**ANKZF1 – tRNA endonuclease ANKZF1, Homo sapiens (entries 1 to 201 of 403)**

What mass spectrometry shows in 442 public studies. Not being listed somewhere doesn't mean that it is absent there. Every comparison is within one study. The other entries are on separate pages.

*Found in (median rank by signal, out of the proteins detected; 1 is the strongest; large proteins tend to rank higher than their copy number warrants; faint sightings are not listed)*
metastatic pancreatic ductal adenocarcinoma tumor; #540 of 7000 (1 study)
OPM-2 cells; #850 of 8100 (1 study)
LP-1 cells; #980 of 8100 (1 study)
NCI-H929 cells; #1300 of 8500 (1 study)
NLF cells; #960 of 3600 (1 study)
Burkitt lymphoma tumor; #1400 of 4900 (1 study)
heart left ventricle; #1500 of 5500 (3 studies, 1000 to 5200)
JJN-3 cells; #1900 of 8400 (1 study)
breast tumor; #1600 of 5700 (2 studies, 320 to 2900)
NCI-H1568 cells; #1800 of 7200 (1 study)
KM12 cells; #1600 of 5500 (2 studies, 1400 to 1800)
NBL-S cells; #1400 of 3900 (1 study)
small airway; #1200 of 2600 (1 study)
H1299 cells; #2100 of 7500 (2 studies, 450 to 3700)
epithelium overlying fibroblastic foci; #1200 of 2500 (1 study)
urothelial tumoroids; #1500 of 3800 (1 study)
MD55A3 cells; #2200 of 7700 (1 study)
urothelial cells (Homo sapiens with BK polyomavirus); #2200 of 7500 (1 study)
giant cell tumor of bone cells; #2200 of 7000 (1 study)
trophectoderm-like cells; #2400 of 8600 (1 study)
cancer cell lines; #2300 of 7300 (1 study)
soleus muscle; #2000 of 5800 (1 study)
SNU-423 cells; #2200 of 6600 (1 study)
ovarian clear cell carcinoma cells; #2100 of 6100 (1 study)
urothelial cells; #2400 of 7500 (1 study)
Hs 578T cells; #2100 of 5600 (2 studies, 1900 to 2300)
RC-K8 cells; #2500 of 7800 (1 study)
KMS-34 cells; #1900 of 4700 (1 study)
TEX cells; #2300 of 6800 (1 study)
OCI-Ly1 cells; #2600 of 7900 (1 study)
luminal progenitor cells; #2200 of 5800 (1 study)
KBM-7 cells; #2500 of 7500 (1 study)
intestine; #1500 of 2600 (1 study)
SK-MEL-28 cells; #3000 of 11000 (1 study)
HaCaT cells (Homo sapiens with Human alphaherpesvirus 1); #2500 of 6600 (1 study)
LNCaP cells; #2500 of 6600 (3 studies, 1500 to 3200)
osteosarcoma cells; #2600 of 7100 (1 study)
LS180 cells; #3200 of 11000 (1 study)
CCRF-CEM cells; #1900 of 3600 (1 study)
Ramos cells; #2500 of 6600 (3 studies, 2300 to 3200)
honeycomb cyst airway; #1800 of 3500 (1 study)
granulosa cells; #2300 of 5700 (1 study)
ARPE-19 cells; #2500 of 6600 (2 studies, 2400 to 2600)
LM3 cells; #2300 of 5300 (1 study)
LNCaP AI cells; #2600 of 6700 (1 study)
UMRC-2 cells; #1600 of 2400 (1 study)
HK-2 cells (Homo sapiens with Severe acute respiratory syndrome coronavirus 2); #2100 of 4300 (1 study)
OCI cells; #1700 of 2900 (1 study)
HFFF-TERT fibroblasts (Homo sapiens with Human betaherpesvirus 5); #2800 of 7800 (1 study)
SaOS-2 cells; #2400 of 5400 (2 studies, 2300 to 2500)
MM.1S cells; #2500 of 6100 (6 studies, 2000 to 3300)
bone marrow mesenchymal stem cells; #2400 of 5500 (2 studies, 1600 to 3200)
SNU-387 cells; #2600 of 6300 (2 studies, 350 to 4800)
nasal epithelium ALI culture (Homo sapiens with Severe acute respiratory syndrome coronavirus 2); #2100 of 4300 (1 study)
prostate cancer cells; #3200 of 9600 (1 study)
PSN1 cells; #3100 of 8900 (1 study)
MOLT-4 cells; #2400 of 5600 (2 studies)
T cells; #2200 of 4400 (3 studies, 1200 to 3100)
lymphoma cell lines; #3100 of 9100 (1 study)
urothelial tumor cells; #2000 of 3700 (1 study)
cultured breast cell line; #2800 of 6900 (1 study)
U251 cells; #2700 of 6500 (2 studies, 2300 to 3000)
Hep3B2.1-7 cells; #2700 of 6600 (1 study)
iPS cells; #2800 of 7100 (2 studies, 2500 to 3100)
OECM-1 cells; #2700 of 6700 (1 study)
Huh7 cells (Homo sapiens with MERS coronavirus); #2800 of 6900 (1 study)
D283 Med cells; #3300 of 9600 (1 study)
bone marrow plasma cells; #2600 of 5900 (1 study)
nasal epithelium ALI culture; #2200 of 4300 (1 study)
HAP1 cells; #2900 of 7100 (8 studies, middle half 2000 to 3400)
cultured adipocytes; #2600 of 6000 (1 study)
iPSC-derived midbrain progenitor cells; #2800 of 6700 (1 study)
CD4+ T cells; #3100 of 7700 (2 studies, 2300 to 3800)
HT-1080 cells; #3200 of 8500 (2 studies, 2700 to 3700)
U-87 MG cells; #3000 of 7400 (3 studies, 1600 to 4500)
MCF7 and T47D cells; #3000 of 7400 (1 study)
induced pluripotent stem cells; #3100 of 7800 (12 studies, middle half 2700 to 3700)
jejunal enteroids; #2900 of 6700 (1 study)
iPSC-derived neurons; #3100 of 7500 (4 studies, 1700 to 3300)
prostate tumor orthograft (Homo sapiens with Mus musculus); #2000 of 3100 (1 study)
pluripotent stem cells; #2700 of 5600 (1 study)
renal proximal tubular epithelial cells (Homo sapiens with BK polyomavirus); #3100 of 7500 (1 study)
SCaBER cells; #2700 of 5400 (1 study)
HFFF-TERT fibroblasts (Homo sapiens with human cytomegalovirus); #2800 of 5800 (1 study)
choroid plexus organoids; #2900 of 6300 (1 study)
LS1034 cells; #3200 of 7900 (1 study)
brain organoids (Homo sapiens with Oropouche virus); #2600 of 5200 (1 study)
OV81.2 cells; #3100 of 7200 (1 study)
hTERT RPE-1 cells; #3200 of 7800 (2 studies, 2800 to 3700)
aortic smooth muscle cells; #2700 of 5300 (1 study)
1321N1 cells; #3800 of 11000 (1 study)
T-REx-293 cells; #3500 of 8900 (1 study)
stem cell-derived cerebral organoids; #2800 of 5600 (1 study)
SNU-C5 cells (Homo sapiens with Escherichia coli); #3600 of 9100 (1 study)
blood outgrowth endothelial cells; #3400 of 8300 (1 study)
SUM159PT cells; #2900 of 6000 (4 studies, 1900 to 3900)
SW1463 cells; #3500 of 8600 (1 study)
HEK293T cells; #3200 of 7300 (15 studies, middle half 2900 to 3900)
renal proximal tubular epithelial cells; #3300 of 7500 (1 study)
T-ALL cells; #3300 of 7500 (1 study)
U1 cells (Homo sapiens with Human immunodeficiency virus 1); #3000 of 6400 (1 study)
NCI-H2030 cells; #3000 of 6200 (1 study)
skin organoid epidermis; #3200 of 7100 (1 study)
H9 embryonic stem cells; #2600 of 4600 (1 study)
KCNR cells; #3600 of 8700 (1 study)
OVCAR-3 cells; #3600 of 8700 (2 studies, 2600 to 4600)
colon organoids; #3300 of 7500 (1 study)
SNU-C5 cells; #3400 of 8000 (1 study)
KM12SM cells; #3200 of 6700 (1 study)
Huh7 cells (Homo sapiens with SARS coronavirus); #3100 of 6500 (1 study)
A375R cells; #2900 of 5600 (1 study)
BT-20 cells; #3500 of 8100 (1 study)
EGI-1 cells; #3000 of 5800 (1 study)
THP-1 macrophages (Homo sapiens with Vaccinia virus); #3300 of 7200 (1 study)
iPSC-derived neuronal cells; #3400 of 7600 (1 study)
prostate cancer organoids; #3300 of 7100 (1 study)
liver endothelial cells; #3600 of 8400 (1 study)
A2780 cells; #3400 of 7300 (3 studies, 3100 to 3800)
CD8+ CAR-T cells; #3100 of 6400 (1 study)
osteoblasts; #3300 of 7100 (1 study)
NCI-H660 cells; #3800 of 9500 (1 study)
HL-60 cells; #3000 of 5600 (2 studies, 2600 to 3300)
PC-3 cells; #3400 of 7500 (5 studies, 2300 to 5200)
mesangial cells; #3300 of 6800 (1 study)
K562 cells; #3300 of 7000 (14 studies, middle half 3000 to 3800)
iPSC-derived cardiomyocytes; #3700 of 8800 (2 studies, 3400 to 4000)
VL-17A cells; #3100 of 6100 (1 study)
iPSC-derived cardiomyocyte differentiation culture; #2600 of 4400 (1 study)
HMC3 cells; #3600 of 8100 (2 studies, 2900 to 4300)
Calu-3 cells (Homo sapiens with Severe acute respiratory syndrome coronavirus 2); #3500 of 7400 (3 studies, 2800 to 4900)
lung; #4000 of 9800 (2 studies, 3800 to 4200)
KM12C cells; #3300 of 6800 (1 study)
bronchial epithelial cells (Homo sapiens with Severe acute respiratory syndrome coronavirus 2); #3000 of 5400 (1 study)
RCC4 cells; #3200 of 6300 (1 study)
HMy2.C1R cells; #3600 of 7700 (1 study)
OE33 cells; #3000 of 5500 (1 study)
cholangiocytes; #3500 of 7500 (1 study)
HaCaT cells; #3700 of 8400 (3 studies, 2600 to 4400)
cultured cancer cells; #3700 of 8300 (1 study)
valve interstitial cells; #3600 of 7600 (1 study)
H460 cells; #3300 of 6500 (1 study)
AMO-1 cells; #3000 of 5300 (1 study)
lung endothelial cells; #3800 of 8500 (1 study)
mammary xenograft tumor (Homo sapiens with Mus musculus); #3700 of 8300 (1 study)
AC16 cells (Homo sapiens with Severe acute respiratory syndrome coronavirus 2); #2700 of 4400 (1 study)
fibroblasts (Homo sapiens with Murine respirovirus); #3500 of 7300 (1 study)
iPSC-derived cardioids; #2800 of 4600 (1 study)
HepG2 cells; #3600 of 7500 (10 studies, middle half 3000 to 3900)
HBEC3-KT cells; #2800 of 4600 (1 study)
HEK293 Flp-In cells; #3800 of 8400 (1 study)
AML cells; #3300 of 6200 (2 studies)
MEG-01 cells; #3600 of 7300 (2 studies, 3500 to 3700)
placenta barrier model; #3500 of 7000 (1 study)
Jurkat cells; #3500 of 7100 (6 studies, 1300 to 4500)
embryonic stem cells; #3600 of 7200 (5 studies, 2900 to 4200)
HFFF2 cells (Homo sapiens with Human betaherpesvirus 5); #3500 of 6800 (1 study)
Flp-In T-REx 293 cells; #3900 of 8300 (1 study)
AC16 cells; #3400 of 6500 (2 studies, 2800 to 4000)
MDA-MB-231 cells; #3400 of 6400 (13 studies, middle half 2800 to 4400)
A375 cells; #3500 of 6800 (7 studies, 2300 to 4200)
fibroblasts; #3500 of 6800 (3 studies, 3100 to 4400)
RKO cells; #3400 of 6500 (6 studies, 1600 to 4400)
SEM cells; #3900 of 8100 (1 study)
Caco-2 cells (Homo sapiens with Severe acute respiratory syndrome coronavirus 2); #3100 of 5200 (3 studies, 2900 to 4800)
Mast97 cells; #4000 of 8700 (1 study)
NALM-6 cells; #3900 of 8100 (1 study)
bronchial epithelial cells; #3200 of 5500 (1 study)
AsPC-1 cells; #3500 of 6700 (1 study)
interventricular septum; #3200 of 5400 (1 study)
ChiPS4 cells; #2700 of 3900 (1 study)
GP2d cells; #3400 of 6200 (1 study)
LS174T cells; #3400 of 6000 (1 study)
exocrine pancreas; #3600 of 6700 (1 study)
HCT116 cells; #3600 of 6700 (12 studies, middle half 3300 to 4000)
U2OS cells; #3800 of 7600 (5 studies, 2600 to 4300)
MCF-7 cells; #3700 of 7200 (13 studies, middle half 2800 to 3900)
SK-MEL-147 cells; #3900 of 8000 (1 study)
MRC-5 cells (Homo sapiens with Simian adenovirus Y25 with Severe acute respiratory syndrome coronavirus 2); #3300 of 5900 (1 study)
skin fibroblasts; #3300 of 5700 (3 studies, 3100 to 3800)
brain endothelial cells; #4100 of 8500 (1 study)
MCF10A cells; #3800 of 7300 (4 studies, 3400 to 4700)
bronchial epithelial cells (Homo sapiens with Severe acute respiratory syndrome-related coronavirus); #3200 of 5400 (1 study)
MRC-5 cells; #3400 of 5900 (1 study)
NT2-D1 cells; #3100 of 4800 (1 study)
COR-L24 cells; #4100 of 8500 (1 study)
colorectal cancer organoids; #3500 of 6300 (2 studies, 2900 to 4100)
cerebral organoids; #3800 of 7200 (4 studies, 2400 to 4800)
THP-1 macrophages; #3500 of 6300 (2 studies, 3400 to 3700)
U937 cells; #3700 of 6800 (2 studies, 3300 to 4000)
143B cells; #3000 of 4500 (1 study)
HUVEC; #4200 of 8900 (2 studies, 3800 to 4600)
THP-1 cells; #3600 of 6300 (4 studies, 2800 to 4100)
HCT-15 cells; #3300 of 5400 (1 study)
BJ-5ta cells; #3600 of 6400 (1 study)
MDA-MB-468 cells; #3700 of 6700 (3 studies, 3100 to 4200)
GAMG cells; #3800 of 7400 (1 study)
kidney endothelial cells; #4100 of 8500 (1 study)
blastocyst; #3400 of 5800 (1 study)
A549-ACE2 cells (Homo sapiens with Severe acute respiratory syndrome coronavirus 2); #3600 of 6300 (1 study)
MIA PaCa-2 cells; #3600 of 6500 (6 studies, 1700 to 4400)
tumor; #3600 of 6200 (1 study)